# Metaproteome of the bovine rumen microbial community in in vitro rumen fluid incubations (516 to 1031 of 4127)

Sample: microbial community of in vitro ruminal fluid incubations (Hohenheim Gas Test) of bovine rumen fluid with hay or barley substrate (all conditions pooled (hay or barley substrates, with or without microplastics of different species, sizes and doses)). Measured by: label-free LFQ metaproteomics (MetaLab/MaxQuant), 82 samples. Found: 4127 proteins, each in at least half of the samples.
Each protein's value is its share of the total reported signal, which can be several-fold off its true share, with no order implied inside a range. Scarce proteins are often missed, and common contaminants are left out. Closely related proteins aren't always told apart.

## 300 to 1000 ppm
id	protein_name
MGYG000290065_01614	Acryloyl-CoA reductase electron transfer subunit beta
MGYG000290124_02814	TonB-dependent receptor P26
MGYG000290130_01604	Phosphoenolpyruvate carboxykinase (ATP)
MGYG000290214_01612	Enolase
MGYG000290283_00813	hypothetical protein
MGYG000290283_01395	DNA-binding protein HU
MGYG000290283_01556	Membrane lipoprotein TmpC
MGYG000290283_01693	D-galactose-binding periplasmic protein
MGYG000290312_00952	Aldose 1-epimerase
MGYG000290316_01286	4-hydroxy-3-methylbut-2-enyl diphosphate reductase
MGYG000290316_01708	D-galactose-binding periplasmic protein
MGYG000290380_00661	50S ribosomal protein L14
MGYG000290397_01939	NAD(P)-specific glutamate dehydrogenase
MGYG000290422_00236	hypothetical protein
MGYG000290435_01376	hypothetical protein
MGYG000290476_00237	Chemotaxis protein CheA
MGYG000290476_01653	Pyruvate kinase
MGYG000290500_01247	30S ribosomal protein S3
MGYG000290574_01872	Reverse rubrerythrin-2
MGYG000290595_00881	Outer membrane protein 41
MGYG000290604_00491	Outer membrane protein 40
MGYG000290646_02659	30S ribosomal protein S1
MGYG000290667_01538	Phosphoglycerate kinase
MGYG000290708_02116	O-acetyl-L-homoserine sulfhydrylase
MGYG000290719_00872	Succinate-semialdehyde dehydrogenase (acetylating)
MGYG000290735_00944	Flagellin
MGYG000290745_01964	hypothetical protein
MGYG000290772_01935	hypothetical protein
MGYG000290772_02193	hypothetical protein
MGYG000290789_01792	Flagellin
MGYG000290800_01627	Elongation factor P
MGYG000290816_00286	50S ribosomal protein L28
MGYG000290872_00506	hypothetical protein
MGYG000290873_00723	Fructose-bisphosphate aldolase
MGYG000290887_02134	Pyruvate:ferredoxin oxidoreductase
MGYG000290965_00915	Hydroxypyruvate reductase
MGYG000291087_01099	Phosphoenolpyruvate carboxykinase (ATP)
MGYG000291092_01980	Phosphoglycerate kinase
MGYG000291145_00957	30S ribosomal protein S5
MGYG000291194_00562	50S ribosomal protein L6
MGYG000291278_00683	Cell division coordinator CpoB
MGYG000291290_01534	30S ribosomal protein S2
MGYG000291290_02167	Triosephosphate isomerase
MGYG000291298_01054	hypothetical protein
MGYG000291316_02476	Phosphoenolpyruvate carboxykinase (ATP)
MGYG000291319_00634	Fructose-bisphosphate aldolase
MGYG000291352_00192	hypothetical protein
MGYG000291405_02220	Phosphoglycerate kinase
MGYG000291447_01626	hypothetical protein
MGYG000291484_00424	hypothetical protein
MGYG000291489_01190	Methylmalonyl-CoA mutase
MGYG000291556_01897	hypothetical protein
MGYG000291607_00124	Oligosaccharides import ATP-binding protein MsmX
MGYG000291624_01720	Branched-chain-amino-acid aminotransferase
MGYG000291640_02281	Phosphoglucomutase
MGYG000291645_01880	hypothetical protein
MGYG000291685_01015	Outer membrane protein 40
MGYG000291691_00967	hypothetical protein
MGYG000291691_01251	Urocanate reductase
MGYG000291695_02235	hypothetical protein
MGYG000291769_00202	hypothetical protein
MGYG000291814_02300	Pyruvate:ferredoxin oxidoreductase
MGYG000291898_00552	Phosphoenolpyruvate carboxykinase (ATP)
MGYG000291999_00269	Transcription termination factor Rho
MGYG000292008_00644	Elongation factor G
MGYG000292008_01541	DNA-binding protein HU
MGYG000292008_01599	30S ribosomal protein S3
MGYG000292008_01820	Acetyl-CoA acetyltransferase
MGYG000292008_01824	Caffeyl-CoA reductase-Etf complex subunit CarD
MGYG000292008_02098	Rubrerythrin
MGYG000292008_02420	hypothetical protein
MGYG000292108_01651	50S ribosomal protein L10
MGYG000292132_00655	hypothetical protein
MGYG000292143_01740	hypothetical protein
MGYG000292223_01763	hypothetical protein
MGYG000292251_00991	Reverse rubrerythrin-1
MGYG000292251_01375	Ketol-acid reductoisomerase (NAD(+))
MGYG000292305_01353	Outer membrane protein 41
MGYG000292332_01714	3-oxoacyl-[acyl-carrier-protein] reductase FabG
MGYG000292351_02602	NADP-reducing hydrogenase subunit HndC
MGYG000292388_00257	DNA protection during starvation protein
MGYG000292451_00740	Pyruvate:ferredoxin oxidoreductase
MGYG000292457_00445	TonB-dependent receptor SusC
MGYG000292689_01349	Carboxylesterase
MGYG000292705_00006	Oligosaccharides import ATP-binding protein MsmX
MGYG000292726_01650	Xylulose kinase
MGYG000292739_00604	DNA-binding protein HU-beta
MGYG000292820_00246	Phosphoglycerate kinase
MGYG000292872_00437	Uronate isomerase
MGYG000292976_00139	Chaperone protein DnaK
MGYG000293046_01624	30S ribosomal protein S1
MGYG000293050_01642	Xylose isomerase
MGYG000293059_02079	Cinnamate reductase
MGYG000293222_00787	hypothetical protein
MGYG000293294_00515	60 kDa chaperonin
MGYG000293311_00853	hypothetical protein
MGYG000293345_00485	50S ribosomal protein L13
MGYG000293486_01113	DNA gyrase subunit B
MGYG000293559_00294	hypothetical protein
MGYG000293580_01949	TonB-dependent receptor SusC
MGYG000293760_01124	hypothetical protein
MGYG000293785_00115	Elongation factor G
MGYG000293785_00629	hypothetical protein
MGYG000293842_00223	Pyruvate:ferredoxin oxidoreductase
MGYG000293842_00638	Ketol-acid reductoisomerase (NADP(+))
MGYG000293842_00880	Short-chain-enoyl-CoA hydratase
MGYG000293842_02049	50S ribosomal protein L17
MGYG000293918_00631	Outer membrane protein A
MGYG000293958_02814	hypothetical protein
MGYG000293965_00608	Oligosaccharides import ATP-binding protein MsmX
MGYG000293965_01556	Elongation factor Tu
MGYG000293998_01204	Phenylalanine--tRNA ligase beta subunit
MGYG000294065_00335	ATP synthase subunit beta
MGYG000294065_00593	Peptidoglycan-associated lipoprotein
MGYG000294095_02636	hypothetical protein
MGYG000294105_01476	hypothetical protein
MGYG000294105_01722	30S ribosomal protein S1
MGYG000294130_01152	hypothetical protein
MGYG000294139_00201	Tol-Pal system protein TolQ
MGYG000294139_01774	Reverse rubrerythrin-1
MGYG000294214_00182	Outer membrane protein 40
MGYG000294271_00754	NADP-specific glutamate dehydrogenase
MGYG000294271_02800	Caffeyl-CoA reductase-Etf complex subunit CarE
MGYG000294314_01307	hypothetical protein
MGYG000294317_01900	hypothetical protein
MGYG000294342_01329	50S ribosomal protein L5
MGYG000294486_00878	hypothetical protein
MGYG000294490_00732	hypothetical protein
MGYG000294538_00085	hypothetical protein
MGYG000294541_01749	hypothetical protein
MGYG000294551_02126	Peptidoglycan-associated lipoprotein
MGYG000294555_01373	DNA-binding protein HU
MGYG000294565_00742	TonB-dependent receptor SusC
MGYG000294583_01350	hypothetical protein
MGYG000294614_00679	Oligosaccharides import ATP-binding protein MsmX
MGYG000294707_00414	hypothetical protein
MGYG000294743_00112	TonB-dependent receptor P3
MGYG000294774_01779	Elongation factor G
MGYG000294778_01617	L-lactate dehydrogenase
MGYG000294783_01074	Outer membrane protein 40
MGYG000294808_00373	hypothetical protein
MGYG000294878_00440	Glucose-6-phosphate isomerase
MGYG000294902_00583	50S ribosomal protein L7/L12
MGYG000294943_01568	1,4-alpha-glucan branching enzyme GlgB
MGYG000294946_00546	Bifunctional DNA-directed RNA polymerase subunit beta-beta
MGYG000295004_02494	DNA-directed RNA polymerase subunit beta
MGYG000295012_01269	Phosphoenolpyruvate carboxykinase (ATP)
MGYG000295052_01834	hypothetical protein
MGYG000295089_01229	Transketolase
MGYG000295114_00719	50S ribosomal protein L18
MGYG000295114_01896	Malate dehydrogenase
MGYG000295193_01086	30S ribosomal protein S5
MGYG000295266_00027	4-hydroxy-3-methylbut-2-enyl diphosphate reductase
MGYG000295288_02384	Dihydroorotate dehydrogenase B (NAD(+)), electron transfer subunit
MGYG000295325_00447	TonB-dependent receptor P26
MGYG000295325_01912	hypothetical protein
MGYG000295335_01110	Cellulose 1,4-beta-cellobiosidase
MGYG000295348_00611	Glyceraldehyde-3-phosphate dehydrogenase
MGYG000295352_01971	Enolase
MGYG000295415_00387	hypothetical protein
MGYG000295462_02211	ATP synthase subunit beta, sodium ion specific
MGYG000295517_01684	Cell shape-determining protein MreB
MGYG000295517_01821	Starch-binding protein SusD
MGYG000295526_00394	DNA-binding protein HU
MGYG000295541_00362	Outer membrane protein 40
MGYG000295577_01861	TonB-dependent receptor P3
MGYG000295579_00717	ATP-dependent 6-phosphofructokinase

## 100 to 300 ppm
gene_or_accession	protein_name
MGYG000290079_00692	DNA-binding protein HU
MGYG000290109_00356	Flagellin B
MGYG000290109_00901	Succinate--CoA ligase
MGYG000290109_01313	Oxaloacetate decarboxylase alpha chain
MGYG000290124_00493	SusD-like protein P2
MGYG000290124_00658	hypothetical protein
MGYG000290134_01403	TonB-dependent receptor P3
MGYG000290134_02270	Outer membrane protein A
MGYG000290146_00451	hypothetical protein
MGYG000290164_00510	Argininosuccinate synthase
MGYG000290250_00052	50S ribosomal protein L5
MGYG000290257_01683	Methionine--tRNA ligase
MGYG000290283_01683	Multiple sugar-binding periplasmic receptor ChvE
MGYG000290283_02644	hypothetical protein
MGYG000290306_00444	Chaperone protein DnaK
MGYG000290306_01129	hypothetical protein
MGYG000290306_01437	hypothetical protein
MGYG000290306_02046	Serine--tRNA ligase
MGYG000290306_02338	hypothetical protein
MGYG000290312_01350	TonB-dependent receptor P3
MGYG000290409_01597	hypothetical protein
MGYG000290451_01572	Bifunctional purine biosynthesis protein PurH
MGYG000290469_02113	hypothetical protein
MGYG000290472_00255	Fructosamine deglycase FrlB
MGYG000290476_00562	30S ribosomal protein S3
MGYG000290476_01264	Putative methyl-accepting chemotaxis protein YoaH
MGYG000290476_01435	hypothetical protein
MGYG000290476_01473	Ribosome hibernation promotion factor
MGYG000290476_01504	hypothetical protein
MGYG000290476_01975	Putative sensory transducer protein YfmS
MGYG000290477_01990	Fructose-bisphosphate aldolase class 2
MGYG000290479_00114	GDP-mannose 4,6-dehydratase
MGYG000290479_02149	Xylan 1,4-beta-xylosidase
MGYG000290483_00380	Formate acetyltransferase
MGYG000290500_01248	50S ribosomal protein L16
MGYG000290500_02254	Pyruvate, phosphate dikinase
MGYG000290544_01001	hypothetical protein
MGYG000290566_01655	Fumarate reductase flavoprotein subunit
MGYG000290574_00765	hypothetical protein
MGYG000290578_00274	hypothetical protein
MGYG000290578_00302	hypothetical protein
MGYG000290620_00543	ATP synthase subunit beta
MGYG000290626_01561	Pyruvate:ferredoxin oxidoreductase
MGYG000290632_00465	Caffeyl-CoA reductase-Etf complex subunit CarD
MGYG000290632_00974	Fructose-bisphosphate aldolase
MGYG000290632_01559	HTH-type transcriptional repressor PurR
MGYG000290646_00732	hypothetical protein
MGYG000290646_01665	Caffeyl-CoA reductase-Etf complex subunit CarE
MGYG000290646_02301	Pyrophosphate--fructose 6-phosphate 1-phosphotransferase
MGYG000290646_02676	Oxaloacetate decarboxylase alpha chain
MGYG000290646_02736	Chemotaxis protein CheA
MGYG000290650_00010	Glyceraldehyde-3-phosphate dehydrogenase
MGYG000290667_02891	Glucose-6-phosphate isomerase
MGYG000290670_00537	Glyceraldehyde-3-phosphate dehydrogenase
MGYG000290719_00154	Acyl-CoA dehydrogenase, short-chain specific
MGYG000290727_00553	50S ribosomal protein L11
MGYG000290772_01602	8-amino-7-oxononanoate synthase
MGYG000290789_01115	50S ribosomal protein L21
MGYG000290789_01900	30S ribosomal protein S3
MGYG000290789_01906	50S ribosomal protein L3
MGYG000290800_00474	30S ribosomal protein S4
MGYG000290830_01359	V-type sodium ATPase subunit B
MGYG000290830_02662	Enolase
MGYG000290841_00606	3-hydroxybutyryl-CoA dehydrogenase
MGYG000290842_00240	hypothetical protein
MGYG000290846_00338	2-dehydro-3-deoxy-D-gluconate 5-dehydrogenase
MGYG000290885_02249	Enolase
MGYG000290924_01104	NADP-reducing hydrogenase subunit HndD
MGYG000290966_00698	30S ribosomal protein S3
MGYG000290967_01207	Regulator of RpoS
MGYG000290986_02415	60 kDa chaperonin
MGYG000291036_01742	Bifunctional PGK/TIM
MGYG000291038_00713	Glucosamine-6-phosphate deaminase
MGYG000291041_00589	Elongation factor Tu
MGYG000291068_00835	Outer membrane protein A
MGYG000291087_00700	50S ribosomal protein L5
MGYG000291089_00192	TonB-dependent receptor SusC
MGYG000291089_00762	hypothetical protein
MGYG000291144_01496	Phosphoglycerate kinase
MGYG000291154_01600	TonB-dependent receptor P26
MGYG000291222_02067	hypothetical protein
MGYG000291227_00406	Isoleucine--tRNA ligase
MGYG000291227_01140	Argininosuccinate synthase
MGYG000291245_01223	hypothetical protein
MGYG000291278_01473	hypothetical protein
MGYG000291282_02134	50S ribosomal protein L20
MGYG000291285_02002	50S ribosomal protein L18
MGYG000291312_01720	ATP synthase subunit beta
MGYG000291343_00215	putative oxidoreductase YdhV
MGYG000291343_00739	hypothetical protein
MGYG000291361_02351	hypothetical protein
MGYG000291373_01083	30S ribosomal protein S2
MGYG000291374_01467	NAD-specific glutamate dehydrogenase
MGYG000291375_00938	NADP-reducing hydrogenase subunit HndC
MGYG000291414_00013	hypothetical protein
MGYG000291427_00032	TonB-dependent receptor P3
MGYG000291461_00702	DNA-directed RNA polymerase subunit alpha
MGYG000291477_00357	Putative ribose-phosphate pyrophosphokinase
MGYG000291477_00899	hypothetical protein
MGYG000291477_01547	Protein translocase subunit SecA
MGYG000291489_00911	hypothetical protein
MGYG000291489_01193	Ethylmalonyl-CoA/methylmalonyl-CoA epimerase
MGYG000291493_00048	Tryptophan synthase beta chain
MGYG000291521_00516	hypothetical protein
MGYG000291533_00519	hypothetical protein
MGYG000291553_00008	Reverse rubrerythrin-2
MGYG000291553_02285	hypothetical protein
MGYG000291556_01896	hypothetical protein
MGYG000291563_01106	Argininosuccinate synthase
MGYG000291563_01592	60 kDa chaperonin
MGYG000291563_01759	NADP-specific glutamate dehydrogenase
MGYG000291574_00253	50S ribosomal protein L7/L12
MGYG000291574_01740	NADP-specific glutamate dehydrogenase
MGYG000291574_02781	hypothetical protein
MGYG000291583_00363	2,3-bisphosphoglycerate-independent phosphoglycerate mutase
MGYG000291583_00965	Inosine-5-monophosphate dehydrogenase
MGYG000291602_02653	30S ribosomal protein S3
MGYG000291621_02237	hypothetical protein
MGYG000291640_01866	Glycogen biosynthesis protein GlgD
MGYG000291646_01351	Pyruvate, phosphate dikinase
MGYG000291662_01421	hypothetical protein
MGYG000291662_02124	hypothetical protein
MGYG000291670_01746	Tryptophan synthase beta chain
MGYG000291675_00934	Phosphoribosylaminoimidazole-succinocarboxamide synthase
MGYG000291689_00142	hypothetical protein
MGYG000291695_00256	Endoglucanase F
MGYG000291702_02301	Tol-Pal system protein TolQ
MGYG000291730_02579	hypothetical protein
MGYG000291732_01901	Xylulose kinase
MGYG000291745_02265	Adenylosuccinate synthetase
MGYG000291752_00589	Solute-binding protein
MGYG000291754_01851	Elongation factor Tu
MGYG000291769_00272	TonB-dependent receptor P39
MGYG000291769_00660	Glycogen phosphorylase
MGYG000291769_01354	TonB-dependent receptor P3
MGYG000291769_01414	hypothetical protein
MGYG000291771_00426	Methylmalonyl-CoA mutase large subunit
MGYG000291805_01197	Phosphoenolpyruvate carboxykinase (ATP)
MGYG000291818_00900	L-erythro-3,5-diaminohexanoate dehydrogenase
MGYG000291822_00141	DNA gyrase subunit A
MGYG000291822_00865	Peptidoglycan-associated lipoprotein
MGYG000291832_01005	hypothetical protein
MGYG000291833_00608	Fructose-bisphosphate aldolase
MGYG000291869_00039	50S ribosomal protein L22
MGYG000291889_01347	hypothetical protein
MGYG000291903_00866	Elongation factor Tu
MGYG000291967_00117	Elongation factor Tu-A
MGYG000291999_01291	hypothetical protein
MGYG000291999_01591	hypothetical protein
MGYG000292008_00107	hypothetical protein
MGYG000292008_00641	DNA-directed RNA polymerase subunit beta
MGYG000292008_01226	hypothetical protein
MGYG000292008_01579	30S ribosomal protein S4
MGYG000292008_01602	50S ribosomal protein L2
MGYG000292008_01768	Erythronate-4-phosphate dehydrogenase
MGYG000292013_01724	Beta sliding clamp
MGYG000292027_00361	Propionyl-CoA:succinate CoA transferase
MGYG000292064_00640	Elongation factor G
MGYG000292100_00413	SusD-like protein
MGYG000292100_02103	Tol-Pal system protein TolR
MGYG000292108_01269	hypothetical protein
MGYG000292132_00246	hypothetical protein
MGYG000292132_00498	hypothetical protein
MGYG000292132_01716	Fructose-bisphosphate aldolase
MGYG000292132_01756	Oligopeptide-binding protein OppA
MGYG000292164_00047	hypothetical protein
MGYG000292168_01203	Elongation factor Tu
MGYG000292185_00222	hypothetical protein
MGYG000292197_01586	10 kDa chaperonin
MGYG000292223_01430	Pyruvate, phosphate dikinase
MGYG000292233_00913	hypothetical protein
MGYG000292289_00502	hypothetical protein
MGYG000292311_00760	Fumarate hydratase class I, aerobic
MGYG000292311_02213	Fumarate reductase flavoprotein subunit
MGYG000292332_01364	Alanine--tRNA ligase
MGYG000292342_00561	hypothetical protein
MGYG000292342_01728	DNA-binding protein HU
MGYG000292350_01162	Glyceraldehyde-3-phosphate dehydrogenase 1
MGYG000292367_01842	Cell division protein FtsZ
MGYG000292375_00602	2-dehydro-3-deoxygluconokinase
MGYG000292386_01680	hypothetical protein
MGYG000292413_01572	Ketol-acid reductoisomerase (NADP(+))
MGYG000292458_02480	hypothetical protein
MGYG000292481_00779	Elongation factor Tu
MGYG000292501_01150	hypothetical protein
MGYG000292501_01983	30S ribosomal protein S1
MGYG000292505_01414	Glucose-6-phosphate isomerase
MGYG000292505_02325	Glycogen synthase
MGYG000292510_00940	Trigger factor
MGYG000292526_00898	hypothetical protein
MGYG000292532_01580	hypothetical protein
MGYG000292546_02224	hypothetical protein
MGYG000292550_01371	F420-dependent glucose-6-phosphate dehydrogenase
MGYG000292581_00801	hypothetical protein
MGYG000292604_01091	30S ribosomal protein S13
MGYG000292606_01055	NAD(P)-specific glutamate dehydrogenase
MGYG000292658_01829	Aspartate-semialdehyde dehydrogenase
MGYG000292680_02215	hypothetical protein
MGYG000292690_02314	50S ribosomal protein L7/L12
MGYG000292690_02450	Glyceraldehyde-3-phosphate dehydrogenase A
MGYG000292704_00041	TonB-dependent receptor SusC
MGYG000292704_01188	TonB-dependent receptor SusC
MGYG000292747_01129	Pyruvate, phosphate dikinase
MGYG000292758_01374	hypothetical protein
MGYG000292820_00080	30S ribosomal protein S4
MGYG000292820_00116	50S ribosomal protein L5
MGYG000292856_02028	Oligopeptide-binding protein SarA
MGYG000292894_01647	Pyruvate:ferredoxin oxidoreductase
MGYG000292912_00566	Lichenan permease IIC component
MGYG000292912_01451	50S ribosomal protein L5
MGYG000292922_01542	Ethylmalonyl-CoA/methylmalonyl-CoA epimerase
MGYG000292930_00310	TonB-dependent receptor SusC
MGYG000292930_01280	Cell division protein FtsZ
MGYG000292935_00114	50S ribosomal protein L25
MGYG000292976_00105	Glycogen synthase
MGYG000292976_02294	Glutaconyl-CoA decarboxylase subunit gamma
MGYG000292998_01013	Elongation factor Tu
MGYG000293005_01167	Protein RecA
MGYG000293024_02292	Ribosome-binding ATPase YchF
MGYG000293071_02609	hypothetical protein
MGYG000293093_00051	hypothetical protein
MGYG000293093_00815	TonB-dependent receptor P3
MGYG000293103_01502	Phosphoglycerate kinase
MGYG000293107_00343	Lichenan-specific phosphotransferase enzyme IIA component
MGYG000293107_01318	30S ribosomal protein S5
MGYG000293153_01392	30S ribosomal protein S4
MGYG000293163_01133	50S ribosomal protein L1
MGYG000293197_00838	DNA-binding protein HU
MGYG000293197_00941	hypothetical protein
MGYG000293199_01843	hypothetical protein
MGYG000293240_00683	DNA-binding protein HU
MGYG000293248_01269	30S ribosomal protein S7
MGYG000293307_00244	50S ribosomal protein L7/L12
MGYG000293311_00616	DNA-binding protein HU
MGYG000293345_00328	50S ribosomal protein L19
MGYG000293354_00426	Glycine--tRNA ligase
MGYG000293362_01370	Formate dehydrogenase H
MGYG000293363_01285	50S ribosomal protein L6
MGYG000293397_01330	Outer membrane protein A
MGYG000293424_01130	50S ribosomal protein L23
MGYG000293469_01890	50S ribosomal protein L7/L12
MGYG000293486_02264	Fumarate reductase flavoprotein subunit
MGYG000293491_00478	hypothetical protein
MGYG000293540_02663	50S ribosomal protein L5
MGYG000293561_00711	ATP synthase subunit beta
MGYG000293561_00967	30S ribosomal protein S2
MGYG000293609_00378	hypothetical protein
MGYG000293629_01566	hypothetical protein
MGYG000293667_01489	TonB-dependent receptor P3
MGYG000293726_02145	Pyrophosphate--fructose 6-phosphate 1-phosphotransferase
MGYG000293756_00822	hypothetical protein
MGYG000293760_00896	50S ribosomal protein L10
MGYG000293760_01564	Acetate kinase
MGYG000293785_00600	hypothetical protein
MGYG000293785_00710	Phosphoenolpyruvate-protein phosphotransferase
MGYG000293806_02365	hypothetical protein
MGYG000293811_01588	Formate acetyltransferase
MGYG000293822_00304	Valine--tRNA ligase
MGYG000293822_01583	Bifunctional purine biosynthesis protein PurH
MGYG000293822_02364	hypothetical protein
MGYG000293831_01737	Protein translocase subunit SecY
MGYG000293842_00094	ATP synthase subunit beta
MGYG000293842_00455	Glycine--tRNA ligase
MGYG000293842_00525	Chemotaxis protein CheV
MGYG000293842_00603	30S ribosomal protein S9
MGYG000293842_01077	Serine--tRNA ligase
MGYG000293842_02050	DNA-directed RNA polymerase subunit alpha
MGYG000293842_02051	30S ribosomal protein S4
MGYG000293855_01440	hypothetical protein
MGYG000293918_02042	50S ribosomal protein L21
MGYG000293962_01142	Elongation factor Tu
MGYG000293967_00228	60 kDa chaperonin
MGYG000293970_01079	UDP-glucose 6-dehydrogenase
MGYG000293979_00146	hypothetical protein
MGYG000293979_01276	Glutaconyl-CoA decarboxylase subunit gamma
MGYG000294023_02442	Ketol-acid reductoisomerase (NAD(+))
MGYG000294065_00013	Elongation factor Tu
MGYG000294091_01363	hypothetical protein
MGYG000294095_01838	Chemotaxis protein CheY
MGYG000294105_00978	hypothetical protein
MGYG000294119_02130	putative NADH oxidase
MGYG000294130_01642	60 kDa chaperonin
MGYG000294130_02875	hypothetical protein
MGYG000294143_00525	hypothetical protein
MGYG000294155_02319	Elongation factor Tu
MGYG000294203_01854	UDP-3-O-acyl-N-acetylglucosamine deacetylase
MGYG000294210_00926	30S ribosomal protein S3
MGYG000294210_01112	60 kDa chaperonin
MGYG000294211_00594	Tol-Pal system protein TolQ
MGYG000294229_02883	30S ribosomal protein S9
MGYG000294252_01846	Caffeyl-CoA reductase-Etf complex subunit CarE
MGYG000294264_01256	Tol-Pal system protein TolQ
MGYG000294278_01559	TonB-dependent receptor P3
MGYG000294317_01184	Methylmalonyl-CoA mutase large subunit
MGYG000294332_00819	30S ribosomal protein S11
MGYG000294332_01926	Cellobiose phosphorylase
MGYG000294439_01808	hypothetical protein
MGYG000294486_00876	TonB-dependent receptor P3
MGYG000294486_01915	50S ribosomal protein L18
MGYG000294486_02146	hypothetical protein
MGYG000294490_02335	Phosphoglucomutase
MGYG000294566_00171	hypothetical protein
MGYG000294566_00950	50S ribosomal protein L1
MGYG000294583_01566	hypothetical protein
MGYG000294584_01821	NADH-quinone oxidoreductase subunit C/D
MGYG000294614_00137	hypothetical protein
MGYG000294614_00512	hypothetical protein
MGYG000294641_00011	Acetyl-CoA acetyltransferase
MGYG000294681_01537	hypothetical protein
MGYG000294706_00731	DNA-directed RNA polymerase subunit alpha
MGYG000294722_01428	TonB-dependent receptor P26
MGYG000294735_00911	hypothetical protein
MGYG000294753_01395	Chaperone protein DnaK
MGYG000294762_01029	TonB-dependent receptor SusC
MGYG000294774_00634	Fructose-bisphosphate aldolase
MGYG000294829_00951	30S ribosomal protein S11
MGYG000294878_01374	TonB-dependent receptor P3
MGYG000294942_02156	Tol-Pal system protein TolQ
MGYG000295002_01022	Ethylmalonyl-CoA/methylmalonyl-CoA epimerase
MGYG000295052_00144	Cellulose 1,4-beta-cellobiosidase (reducing end) CelS
MGYG000295052_00370	hypothetical protein
MGYG000295052_00861	Formate acetyltransferase
MGYG000295052_00970	Carbohydrate diacid regulator
MGYG000295052_01116	Pyruvate, phosphate dikinase
MGYG000295081_00611	50S ribosomal protein L5
MGYG000295102_01107	hypothetical protein
MGYG000295114_01081	Methylmalonyl-CoA mutase
MGYG000295133_00665	DNA-binding protein HU-beta
MGYG000295133_01809	Tol-Pal system protein TolQ
MGYG000295140_00280	NAD-specific glutamate dehydrogenase
MGYG000295147_01708	NADP-specific glutamate dehydrogenase
MGYG000295181_01571	hypothetical protein
MGYG000295271_01648	Phosphoserine aminotransferase
MGYG000295272_01556	NAD-specific glutamate dehydrogenase
MGYG000295288_01876	Fumarate reductase flavoprotein subunit
MGYG000295317_01641	hypothetical protein
MGYG000295321_00171	30S ribosomal protein S7
MGYG000295325_01911	TonB-dependent receptor P3
MGYG000295335_00019	Pyruvate:ferredoxin oxidoreductase
MGYG000295348_02751	Pyruvate:ferredoxin oxidoreductase
MGYG000295358_00233	Propionyl-CoA carboxylase beta chain
MGYG000295412_02158	TonB-dependent receptor P26
MGYG000295446_02356	hypothetical protein
MGYG000295446_02358	hypothetical protein
MGYG000295504_01236	TonB-dependent receptor P3
MGYG000295542_01650	Membrane lipoprotein TmpC
MGYG000295551_01270	hypothetical protein
MGYG000295577_00823	TonB-dependent receptor SusC
MGYG000295577_00914	hypothetical protein